LAMB2 Laminin subunit beta-2, Macaca mulatta

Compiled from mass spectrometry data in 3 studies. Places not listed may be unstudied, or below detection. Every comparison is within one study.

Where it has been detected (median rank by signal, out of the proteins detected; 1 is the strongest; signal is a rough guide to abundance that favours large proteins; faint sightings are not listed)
lung: no. 170 of 6200 (1 study)
femoral artery: no. 130 of 3500 (1 study)
carotid artery: no. 190 of 4500 (1 study)
femoral vein: no. 170 of 3300 (1 study)
aortic arch: no. 270 of 4800 (1 study)
fallopian tube: no. 330 of 6400 (1 study)
uterus: no. 300 of 4800 (1 study)
skin of back: no. 400 of 5300 (1 study)
thyroid gland: no. 420 of 5000 (1 study)
stomach: no. 500 of 6600 (1 study)
heart: no. 430 of 3300 (1 study)
ovary: no. 510 of 4400 (1 study)
ileocecum: no. 580 of 5300 (1 study)
facial skin: no. 520 of 3400 (1 study)
adrenal gland: no. 1000 of 7100 (1 study)
duodenum: no. 1000 of 5900 (1 study)
pituitary gland: no. 1200 of 7200 (1 study)
thymus: no. 1300 of 6800 (1 study)
kidney: no. 1200 of 5900 (1 study)
frontal pole: no. 1500 of 6000 (1 study)
hippocampus: no. 1700 of 5800 (1 study)
supramarginal gyrus: no. 1800 of 6200 (1 study)
superior temporal gyrus: no. 1800 of 6000 (1 study)
hypothalamus: no. 1900 of 6100 (1 study)
pancreas: no. 2200 of 5300 (1 study)
spleen: no. 2800 of 6400 (1 study)
liver: no. 3300 of 4900 (1 study)

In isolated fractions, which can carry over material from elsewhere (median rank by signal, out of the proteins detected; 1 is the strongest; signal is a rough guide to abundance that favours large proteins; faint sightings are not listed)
amniotic fluid, depleted of abundant proteins: no. 180 of 1300 (1 study)
prefrontal cortex, heat-stable fraction: no. 190 of 1200 (1 study)

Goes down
gestation day 110 vs day 85 — albumin-depleted amniotic fluid from pregnant rhesus macaques — 4-fold (n=7)
gestation day 135 vs day 85 — albumin-depleted amniotic fluid from pregnant rhesus macaques — 4.1-fold (n=7)